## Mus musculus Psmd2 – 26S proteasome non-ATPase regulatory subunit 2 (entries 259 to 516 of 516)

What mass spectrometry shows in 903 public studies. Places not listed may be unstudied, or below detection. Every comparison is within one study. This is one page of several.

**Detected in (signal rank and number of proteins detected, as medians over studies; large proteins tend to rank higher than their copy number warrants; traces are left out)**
pulmonary artery smooth muscle cells	no. 550 of 2200 (1 study)
naive CD4+ T cells	no. 680 of 3500 (4 studies, 160 to 1100)
skin	no. 600 of 2700 (3 studies, 440 to 1000)
dentate gyrus granule cell layer	no. 710 of 3700 (1 study)
bone marrow-derived dendritic cells (Mus musculus with Murine coronavirus)	no. 590 of 2600 (1 study)
right ventricle	no. 810 of 4800 (4 studies, 490 to 1500)
hippocampal CA pyramidal cell layer	no. 720 of 3800 (1 study)
immortalized bone marrow-derived macrophages	no. 800 of 4400 (5 studies, 170 to 890)
J774A.1 cells	no. 680 of 3200 (2 studies, 280 to 1100)
gonadal white adipocytes	no. 1000 of 7600 (1 study)
mammary tumor cells	no. 630 of 2800 (2 studies, 190 to 1100)
back skin dermis	no. 520 of 1900 (1 study)
morula	no. 600 of 2400 (4 studies, 270 to 850)
visceral adipose tissue	no. 960 of 6300 (2 studies, 750 to 1200)
left atrium	no. 880 of 5300 (2 studies, 410 to 1400)
jejunum	no. 900 of 5400 (3 studies, 640 to 1300)
blood myeloid cells	no. 950 of 6000 (1 study)
cortex	no. 710 of 3400 (4 studies, 520 to 900)
thoracic aorta	no. 1100 of 7900 (1 study)
colon enterocytes	no. 480 of 1500 (1 study)
colon secretory progenitor cells	no. 420 of 1100 (1 study)
spinal cord	no. 730 of 3300 (5 studies, 440 to 1000)
Paneth cells	no. 880 of 4600 (1 study)
kidney glomerulus	no. 1200 of 8800 (1 study)
colon tuft cells	no. 380 of 830 (1 study)
kidney (Mus musculus with Mouse kidney parvovirus)	no. 600 of 2100 (1 study)
cardiomyocytes	no. 520 of 1600 (4 studies, 480 to 570)
dentate gyrus	no. 820 of 3800 (2 studies, 580 to 1100)
right atrium	no. 980 of 5500 (2 studies, 420 to 1500)
splenic CD4+ T cells	no. 550 of 1700 (1 study)
inhibitory forebrain neurons	no. 830 of 3800 (1 study)
hepatocytes	no. 850 of 3900 (5 studies, 240 to 1500)
brainstem	no. 960 of 5000 (2 studies, 730 to 1200)
LSK hematopoietic stem and progenitor cells	no. 530 of 1500 (1 study)
muscle stem cells	no. 1000 of 5900 (2 studies, 580 to 1500)
peritoneal macrophages	no. 1100 of 6800 (1 study)
frontal cortex	no. 900 of 4200 (3 studies, 750 to 920)
saliva	no. 750 of 2700 (1 study)
cornea	no. 450 of 1000 (2 studies, 390 to 520)
brain endothelial cells	no. 870 of 3700 (6 studies, 600 to 1800)
gastrocnemius muscle	no. 750 of 2700 (7 studies, 350 to 850)
Paneth cells (Mus musculus with Salmonella enterica)	no. 980 of 4600 (1 study)
cochlea	no. 520 of 1300 (1 study)
brown adipose tissue	no. 910 of 3800 (12 studies, middle half 550 to 1100)
corpus callosum	no. 1000 of 5100 (2 studies, 620 to 1500)
skeletal muscle fibers	no. 600 of 1700 (2 studies, 420 to 790)
sciatic nerve	no. 1100 of 5500 (6 studies, 160 to 2700)
intestinal epithelial cells	no. 1300 of 7300 (1 study)
Hepa 1-6 cells	no. 1200 of 6100 (2 studies, 520 to 1800)
primary hepatocytes	no. 1100 of 4900 (2 studies, 760 to 1300)
tibialis anterior muscle	no. 670 of 2000 (3 studies, 530 to 850)
kidney abscess (Mus musculus with Staphylococcus aureus)	no. 700 of 2100 (1 study)
induced regulatory T cells	no. 940 of 3800 (1 study)
tendon	no. 930 of 3600 (1 study)
colonic mucus	no. 620 of 1500 (1 study)
superior mesenteric artery	no. 790 of 2400 (1 study)
aorta	no. 860 of 2800 (6 studies, 490 to 1300)
blood plasma	no. 810 of 2400 (1 study)
aortic root	no. 810 of 2400 (1 study)
quadriceps muscle	no. 920 of 3100 (3 studies, 330 to 1300)
splenic red pulp macrophages	no. 1300 of 6400 (1 study)
epididymal white adipose tissue	no. 1200 of 4800 (5 studies, 220 to 1300)
dorsal root ganglion macrophages	no. 730 of 1900 (1 study)
cortical GFP-negative cells	no. 1100 of 3900 (2 studies, 900 to 1200)
cerebellum	no. 1000 of 3600 (11 studies, middle half 740 to 1400)
muscle-tendon junction	no. 1000 of 3400 (1 study)
skeletal muscle endothelial cells	no. 490 of 810 (1 study)
subcutaneous white adipose tissue	no. 1400 of 6100 (3 studies, 890 to 1500)
prostate	no. 980 of 3100 (2 studies, 900 to 1100)
liver-recruited macrophages	no. 1200 of 4600 (1 study)
circle of Willis	no. 1200 of 4000 (1 study)
ileum (Mus musculus with Schistosoma mansoni)	no. 620 of 1100 (1 study)
middle cerebral artery	no. 630 of 1100 (1 study)
cornea (Mus musculus with Homo sapiens)	no. 550 of 830 (1 study)
lung endothelial cells	no. 580 of 900 (1 study)
glomerulus	no. 1300 of 4200 (5 studies, 550 to 3300)
small intestine epithelium	no. 1400 of 4200 (2 studies, 840 to 1900)
medial forebrain bundle	no. 820 of 1500 (1 study)
renal proximal tubule cells	no. 970 of 2000 (1 study)
small mesenteric artery	no. 710 of 1100 (1 study)
motor cortex	no. 1000 of 2100 (1 study)
ventral mesencephalon	no. 870 of 1500 (1 study)
nucleus accumbens	no. 950 of 1700 (4 studies, 540 to 1100)
caudate putamen	no. 890 of 1500 (1 study)
type II pneumocytes	no. 940 of 1600 (1 study)
Purkinje cells	no. 1300 of 2600 (1 study)
kidney cortex	no. 1000 of 1700 (2 studies, 940 to 1100)
trachea	no. 890 of 1300 (1 study)
ascites	no. 970 of 1500 (2 studies, 670 to 1300)
cecal submucosal edema	no. 1300 of 2100 (1 study)
intestinal crypts	no. 1900 of 3800 (2 studies, 1100 to 2700)
abscess interface (Mus musculus with Staphylococcus aureus)	no. 1500 of 2200 (1 study)
cerebral microvessels	no. 1600 of 2300 (1 study)
cerebrospinal fluid	no. 1800 of 2800 (1 study)
mammary xenograft tumor (Homo sapiens with Mus musculus)	no. 5400 of 8100 (1 study)

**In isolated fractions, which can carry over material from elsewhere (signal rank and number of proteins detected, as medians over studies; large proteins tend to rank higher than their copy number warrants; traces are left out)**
macrophages, ribosomes	no. 36 of 1400 (1 study)
MH-S cells, extracellular vesicles	no. 110 of 4300 (1 study)
TKE2 cells, extracellular vesicles	no. 73 of 1200 (1 study)
RAW264.7 osteoclast-like cells, extracellular vesicles	no. 53 of 610 (1 study)
neocortex, 80S ribosomes	no. 100 of 2200 (1 study)
cortical neurons, membranes	no. 100 of 1900 (1 study)
embryonic fibroblasts, cytoplasm	no. 120 of 2000 (1 study)
primary myoblasts, cytoplasm	no. 170 of 3800 (1 study)
C2C12 cells, nucleus	no. 220 of 5800 (1 study)
embryonic stem cells, cytosol	no. 170 of 3300 (1 study)
skeletal muscle, cytosol	no. 110 of 1500 (1 study)
gastrocnemius muscle, soluble fraction	no. 200 of 4300 (1 study)
J774 macrophages, light membranes	no. 180 of 3100 (1 study)
pancreas, soluble fraction	no. 210 of 4000 (1 study)
MC3T3-E1 cells, matrix vesicles	no. 140 of 1600 (1 study)
embryonic stem cells, ribosome pellet	no. 95 of 730 (1 study)
liver, extracellular vesicles	no. 140 of 1400 (1 study)
embryonic tissues, ribosomes	no. 91 of 570 (1 study)
cerebral cortex, synaptoneurosomes	no. 410 of 8600 (1 study)
forebrain, ribosome-enriched fraction	no. 89 of 400 (1 study)
embryonic fibroblasts, membranes	no. 270 of 3700 (1 study)
bone marrow, cytoplasm	no. 390 of 7300 (1 study)
embryonic stem cells, ribosome-associated proteins	no. 120 of 730 (1 study)
cerebral cortex, cytosol	no. 420 of 8200 (1 study)
SCLC cells, extracellular vesicles	no. 230 of 2300 (1 study)
MIN6 cells, extracellular vesicles	no. 160 of 1100 (1 study)
astrocytes, culture medium	no. 280 of 3400 (1 study)
small intestinal epithelial cells, cytosol	no. 350 of 4900 (1 study)
brain endothelial cells, extracellular vesicles	no. 350 of 4900 (1 study)
hippocampus, cytosol	no. 450 of 7800 (1 study)
placenta, extracellular vesicles	no. 180 of 1200 (1 study)
liver, post-nuclear supernatant	no. 320 of 3800 (1 study)
liver, cytoplasm	no. 430 of 6600 (1 study)
neocortex, polysomes	no. 270 of 2000 (1 study)
heart left ventricle, soluble fraction	no. 390 of 3800 (1 study)
cortical neuron soma, soma	no. 520 of 5800 (1 study)
retina photoreceptor segments, photoreceptor segments	no. 410 of 3000 (1 study)
cortical cultures, culture medium (Mus musculus with Human alphaherpesvirus 1)	no. 380 of 2600 (1 study)
C2C12 cells, cytoplasm	no. 620 of 6900 (1 study)
pancreatic cancer cells, culture medium	no. 400 of 2800 (1 study)
mesothelial cells, cytosol	no. 490 of 4200 (1 study)
stem cells, chromatin	no. 500 of 4300 (1 study)
frontal cortex, synaptosomes	no. 440 of 3000 (1 study)
intestinal organoids, mitochondria	no. 410 of 2700 (1 study)
bone marrow c-Kit+ cells, culture medium	no. 260 of 1000 (1 study)
iKras PDAC cells, OOPS organic phase	no. 410 of 2600 (1 study)
retina outer nuclear layer, outer nuclear layer	no. 460 of 3200 (1 study)
testis, 80S ribosomes	no. 300 of 1400 (1 study)
cortical cultures, culture medium	no. 410 of 2500 (1 study)
hepatic stellate cells, cytosol	no. 470 of 3100 (1 study)
MC38 cells, culture medium	no. 350 of 1800 (1 study)
epiblast stem cells, chromatin	no. 530 of 4000 (1 study)
cortical neuron neurites, neurites	no. 570 of 4500 (1 study)
C2C12 myotubes, culture medium	no. 300 of 1200 (1 study)
dermal microvascular endothelial cells, extracellular vesicles	no. 500 of 3300 (1 study)
bone marrow neutrophils, neutrophil extracellular traps	no. 590 of 4600 (1 study)
heart, membranes	no. 610 of 4900 (1 study)
retina, membranes	no. 570 of 4200 (1 study)
9091 pancreatic cancer cells, culture medium	no. 460 of 2700 (1 study)
E0771 LM2 cells, plasma membrane	no. 520 of 3300 (1 study)
embryonic fibroblasts, chromatin gradient fraction 2	no. 400 of 1900 (1 study)
cytotoxic T cells, extracellular vesicles	no. 360 of 1500 (1 study)
early differentiated embryonic stem cells, chromatin	no. 610 of 4200 (1 study)
striatum, synaptosomes	no. 860 of 7800 (1 study)
lung, nuclear extract	no. 860 of 7400 (1 study)
liver, membranes	no. 590 of 3500 (1 study)
GT1-7 cells, mitochondria	no. 590 of 3400 (1 study)
gonadal white adipocytes, culture medium	no. 830 of 6900 (1 study)
brain, membranes	no. 670 of 4300 (2 studies, 540 to 800)
hippocampus, FACS-sorted mossy fiber synaptosomes	no. 510 of 2400 (1 study)
bone marrow-derived macrophages, culture medium	no. 360 of 1200 (1 study)
brain, synaptoneurosomes	no. 670 of 4300 (1 study)
bone marrow neutrophils, neutrophil extracellular traps (Mus musculus with SFTS virus)	no. 670 of 4200 (1 study)
GT1-7 cells, light organelle pellet	no. 620 of 3500 (1 study)
hepatocytes, culture medium	no. 390 of 1400 (1 study)
reprogrammed hepatocytes, culture medium	no. 440 of 1700 (1 study)
lung, extracellular vesicles	no. 660 of 3600 (1 study)
8661 pancreatic cancer cells, culture medium	no. 560 of 2600 (1 study)
liver, nucleus	no. 580 of 2800 (1 study)
spinal cord, insoluble fraction	no. 700 of 3800 (1 study)
cerebral cortex, synaptosomes	no. 940 of 6400 (2 studies, 670 to 1200)
embryonic stem cells, mitotic chromosomes	no. 670 of 3100 (1 study)
hippocampus, synaptosomes	no. 1000 of 6400 (2 studies, 660 to 1400)
liver, nuclear extract	no. 1000 of 6500 (1 study)
induced regulatory T cells, cell surface	no. 630 of 2400 (1 study)
embryonic stem cells, nucleus	no. 960 of 5400 (2 studies, 220 to 1700)
brain microvessels, microvascular fragments	no. 1300 of 9100 (1 study)
skeletal muscle, soluble fraction	no. 750 of 3100 (1 study)
primary hepatocytes, culture medium	no. 790 of 2900 (1 study)
T-cell blasts, exosomes	no. 860 of 3100 (1 study)
T-cell blasts, T-cell immunological synaptosomes	no. 890 of 3300 (1 study)
small intestinal epithelial cells, membranes	no. 1200 of 6400 (1 study)
embryonic stem cells, chromatin	no. 930 of 3500 (3 studies, 590 to 1400)
cancer-associated fibroblasts, culture medium	no. 930 of 3400 (1 study)
brain, mitochondria	no. 890 of 3100 (1 study)
brown adipose tissue, mitochondria	no. 1100 of 4300 (1 study)
kidney, nuclear extract	no. 1600 of 7200 (1 study)
mesothelial cells, membranes	no. 1600 of 6000 (1 study)
bone marrow, membranes	no. 2100 of 8500 (1 study)

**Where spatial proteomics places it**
proteasome	kidney, liver, tibialis anterior muscle, E14TG2a cells
cytosol	RAW264.7 cells

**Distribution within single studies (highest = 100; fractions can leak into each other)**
liver 100, brain 62, kidney 54
thymus 100, spleen 69, lung 52, kidney 11
paw skin 100, dorsal root ganglion 28, dorsal spinal cord 16, sciatic nerve 11
fractions of neural stem cells: cytosol 100, whole 52, nucleus 10
fractions of 4T1 cells: small extracellular vesicles 100, large extracellular vesicles 78, blebbisomes 66, 2800 g pellet 60, down to motile vesicles 9

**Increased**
LPS + IL-4 stimulation vs naive [primary B cells from mouse lymph nodes, activated in culture]: 1.5× (n=3)
activated vs naive [primary B cells from mouse lymph nodes]: 1.8× (n=3)
LPS and IL-4 (24 h) vs naive [CD19+ B cells sorted from lymph nodes of adult C57BL/6 mice]: 1.6× (n=3)
TLR9 ligand added vs none, in wild-type B cells stimulated with anti-IgM and anti-CD40 [splenic CD23+ B cells from mice, purified and stimulated in vitro]: 1.3× (n=4)
anti-IgM (40 h) vs naive [B cells purified from lymph nodes of adult C57BL/6 mice]: 1.6× (n=3)
anti-IgM + anti-CD40 (40 h) vs naive [B cells purified from lymph nodes of adult C57BL/6 mice]: 1.7× (n=3)
anti-IgM + anti-CD40 + IL-4 (40 h) vs naive [B cells purified from lymph nodes of adult C57BL/6 mice]: 1.7× (n=3)
anti-IgM + IL-4 (40 h) vs naive [B cells purified from lymph nodes of adult C57BL/6 mice]: 1.6× (n=3)
24 h anti-CD3/CD28 activation vs resting, wild type [naive CD4 T cells sorted from lymph nodes of mice]: 1.7× (n=3)
CD3/CD28 stimulation for 48 h vs not stimulated, Foxk1 knockout [CD8+ T cells from wild-type mice]: 1.8× (n=4)
Bud23 knockout (Mck-Cre) vs Cre-negative littermate control [hearts of 26-day-old Bud23 fl/fl mice]: 1.5× (n=3)
heterozygous Chchd10 mutant knock-in vs wild type [heart tissue of mice]: 1.3× (n=4)
desmin knock-out vs wild type [left ventricular cardiac tissue of six-month-old mice]: 1.6× (n=5)
24 h activation with anti-CD3/CD28 vs resting, young mice [naive CD4+ T cells purified from spleens of mice]: 1.7× (n=3)
5 µM MG132 vs DMSO, 8 h [detergent-insoluble fraction of mouse Neuro-2a neuroblastoma cells]: 3.3× (n=3)
valinomycin vs vehicle [mouse NIH-3T3 fibroblasts]: 1.6× (n=3)

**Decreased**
M1 polarisation vs M0, wild-type macrophages [conditioned medium (secretome) of cultured wild-type mouse bone marrow-derived macrophages]: 2.6× (n=4)
12 weeks high-fat diet vs chow diet, in wild type [brown adipose tissue of mice]: 1.3× (n=4)
day 21 vs day 7 of osteogenic differentiation [matrix vesicles isolated from extracellular matrix of MC3T3-E1 mouse osteoblast cultures]: 1.9× (n=3)

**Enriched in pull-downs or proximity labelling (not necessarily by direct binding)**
anti-EZH2 pull-down vs IgG control [immunoprecipitates from the cytoplasmic fraction of mouse B16 melanoma cells]: 2.5× (n=3)
TurboID-expressing cells vs untransduced cells, both with biotin and PBS [streptavidin pull-downs of biotinylated proteins from BV-2 mouse microglia expressing TurboID alone vs streptavidin pull-downs of biotinylated proteins from untransduced BV-2 mouse microglia]: quantified only in TurboID PBS (n=3)
doxycycline-induced V2 complementation vs no doxycycline [BiCAP GFP-trap pull-downs of FAM134B1-Venus fragment complexes from C2C12 myotubes]: 2.6× (n=4)
FAM134B1/FAM134B2 complex pull-down vs uninduced control [BiCAP GFP-trap pull-downs of FAM134B1-Venus fragment complexes from C2C12 myotubes]: 2.2× (n=4)
Camk2a-TurboID neuron pull-down vs no-TurboID control pull-down [streptavidin pull-downs from cortex of adult mice]: 3.4× (n=3)
wild-type bait pull-down vs control pull-down [affinity pull-downs from cultured mouse cells]: 2.3× (n=3)
TBK1 pull-down vs GFP alone [affinity pull-downs from cultured mouse cells]: 2.1× (n=8)
TUBA4A pull-down vs GFP alone [affinity pull-downs from cultured mouse cells]: 2.1× (n=8)
AMPK-alpha pull-down vs normal IgG pull-down, after sham injury [immunoprecipitates from lysed sciatic dorsal root ganglia of adult mice]: 11× (n=2)
AMPK-alpha pull-down vs normal IgG pull-down, after sciatic nerve axotomy [immunoprecipitates from lysed sciatic dorsal root ganglia of adult mice]: 25× (n=2)
FLAG-Eif4a2 PTC pull-down vs empty FLAG vector [anti-FLAG pull-downs from Eif4a2-knockout mouse embryonic stem cells]: 3.7× (n=3)
EU-labelled vs no-EU control, 0 h of NANOG degradation [EU-RNA click-chemistry pull-downs from mouse embryonic stem cells]: quantified only in EU 0 h (n=3)
EU-labelled vs no-EU control, 6 h of NANOG degradation [EU-RNA click-chemistry pull-downs from mouse embryonic stem cells]: quantified only in EU 6 h (n=3)
anti-PER2 immunoprecipitation from wild-type vs Per1/2 knockout extract [immunoprecipitates from liver nuclear extracts of mice]: quantified only in PER2 IP wild-type (n=2)
RACK2 pull-down vs beads without RACK2 [pull-downs with avidin beads from mouse liver lysate]: 4.5× (n=2)
wild-type Cplx4 peptide pull-down vs SNARE-binding-deficient mutant Cplx4 peptide pull-down [Cplx4 peptide affinity purifications from detergent extracts of adult mouse retina]: 2.1× (n=6, technical repeats)
R3 peptide pull-down vs A3 control peptide pull-down [pull-downs with biotinylated peptides from sciatic nerve axoplasm of mice]: 24× (n=3)
R4 peptide pull-down vs N4 control peptide pull-down [pull-downs with biotinylated peptides from sciatic nerve axoplasm of mice]: 9.3× (n=3)
inceptor antibody IP vs isotype control IP [anti-inceptor immunoprecipitates from testis of adult wild-type mice vs anti-IgG isotype control immunoprecipitates from testis of adult wild-type mice]: 2.7× (n=6)

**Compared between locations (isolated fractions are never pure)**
MoVes vs small EVs [extracellular vesicles from mouse 4T1 breast cancer cells]: 10× lower (n=3)
MoVes vs large EVs [extracellular vesicles from mouse 4T1 breast cancer cells]: 10× lower (n=3)
brain capillary fraction vs whole brain lysate [Mus musculus]: 3× lower (n=4)
cTECs vs mTECs [Mus musculus]: 1.3× higher (n=3)
dorsal spinal cord vs dorsal root ganglia [Mus musculus]: 1.7× lower (n=6)
kidney vs liver, ZT4 [Mus musculus nuclear extract]: 1.8× lower (n=3)
liver vs brain [Mus musculus]: 1.6× higher (n=2)
pericentric heterochromatin vs whole nuclei, liver [Mus musculus liver]: 100× lower (n=3)
liver vs brain [Mus musculus]: 1.5× higher (n=2)
lung vs kidney [Mus musculus]: 3.8× higher (n=3)
lung vs liver [Mus musculus membranes]: 1.8× higher (n=3)
nucleus vs whole cell input [mouse neural stem cells]: 5.1× lower (n=4)
nucleus vs cytosol [mouse neural stem cells]: 9.9× lower (n=4)
TIS vs parental cell lysate [Mus musculus T-cell blasts]: 3.7× lower (n=3)
exosomes vs parental cell lysate [Mus musculus T-cell blasts]: 2× lower (n=3)

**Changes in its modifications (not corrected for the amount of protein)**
S134 phosphorylation (Q8VDM4): human ULK1 re-expression vs vector control, both starved in HBSS [ULK1/ULK2 double knockout mouse embryonic fibroblasts]: 7.2× higher (n=5)
S361 phosphorylation (Q8VDM4): ruxolitinib and EPO vs EPO alone, wild-type JAK2 [mouse Ba/F3 pro-B cells expressing JAK2]: 1.6× lower (n=4)
S361 phosphorylation (Q8VDM4): quizartinib (24 h) vs untreated [mouse Ba/F3 cells expressing FLT3-ITD with the insertion in the juxtamembrane domain]: 1.5× lower (n=4)
T9 phosphorylation (Q8VDM4): Ybx1 shRNA knockdown vs non-targeting shRNA [mouse Ba/F3 pro-B cells expressing JAK2 V617F]: 2× higher (n=4)